**PC 39:7**

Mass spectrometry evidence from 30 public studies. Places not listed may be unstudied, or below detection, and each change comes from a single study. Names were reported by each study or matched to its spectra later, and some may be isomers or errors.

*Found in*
• liver (Mus musculus)  6 studies
• blood plasma (Homo sapiens)  4 studies
• kidney (Mus musculus)  3 studies
• sciatic nerve (Mus musculus)  3 studies
• cerebral cortex (Mus musculus)  3 studies
• blood serum (Homo sapiens)  2 studies
• skeletal muscle (Mus musculus)  2 studies
• basal ganglia (Mus musculus)  2 studies
• cerebellum (Mus musculus)  2 studies
• hippocampus (Mus musculus)  2 studies
• hypothalamus (Mus musculus)  2 studies
• medulla (Mus musculus)  2 studies
• midbrain (Mus musculus)  2 studies
• olfactory bulb (Mus musculus)  2 studies
• pons (Mus musculus)  2 studies
• thalamus (Mus musculus)  2 studies
• skeletal muscle (Danio rerio)  1 study
• HEK293 cells (Homo sapiens)  1 study
• Huh7 cells (Homo sapiens)  1 study
• A375 cells (Homo sapiens)  1 study
• MIA PaCa-2 cells (Homo sapiens)  1 study
• retina (Mus musculus)  1 study
• blood plasma (Mus musculus)  1 study
• dorsal root ganglion (Mus musculus)  1 study
• epididymal adipose tissue (Mus musculus)  1 study
• heart (Mus musculus)  1 study
• mPDAC1 cells (Mus musculus)  1 study
• pancreatic cancer cells (Mus musculus)  1 study
• brain (Mus musculus)  1 study
• blood plasma (Rattus norvegicus)  1 study
• supraspinatus muscle (Rattus norvegicus)  1 study
• blood serum (Rattus norvegicus)  1 study

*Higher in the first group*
• 6 months vs baseline on the Ornish diet [plasma of obese postmenopausal breast cancer survivors on the Ornish diet weight-loss program]: 2.2-fold (n=10)
• aged (112 weeks) vs young (8 weeks) [liver of male C57BL/6J mice]: 1.7-fold (n=5)
• aged (112 weeks) vs young (8 weeks) [femoral muscle of male C57BL/6J mice]: 1.9-fold (n=5)

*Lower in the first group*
• lauric acid-rich diet vs normal chow, both with vehicle [plasma of female mice with experimental autoimmune encephalomyelitis]: 2.9-fold (n=9)
• SCD inhibitor CAY10566 vs vehicle, both on low oleic acid diet [blood plasma of B16F10 melanoma-bearing C57BL/6 mice]: 6.4-fold (n=6)
• ethanol binge (5 g/kg, 9 h) vs saline, fat-1 mice on a high-fat diet [liver of female fat-1 transgenic mice fed a high-fat diet]: 1.9-fold (n=7)
• lipid-depleted vs lipid-replete serum, in RPMI [KrasG12D; Trp53-null mouse pancreatic ductal adenocarcinoma cells (mPDAC1) cultured in RPMI-1640]: 1.8-fold (n=3)
• 30 days after rotator cuff tear vs before tear [left supraspinatus muscle of rats]: 2.7-fold (n=5)